# A0A3B5Y350, Inhibitor I9 domain-containing protein in Triticum aestivum

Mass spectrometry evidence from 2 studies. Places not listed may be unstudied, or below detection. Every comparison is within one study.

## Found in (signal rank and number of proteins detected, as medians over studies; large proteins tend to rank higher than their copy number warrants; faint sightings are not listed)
- leaf: #550 of 4100 (1 study)
- sourdough (microbial community with Triticum aestivum): #860 of 2500 (1 study)
- wheat flour: #850 of 1900 (1 study)

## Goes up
- drought (20% PEG-6000, 8 days) vs control [leaves of hydroponically grown wheat seedlings (cultivar Leningradskaya 6)]: 2.1x (n=3)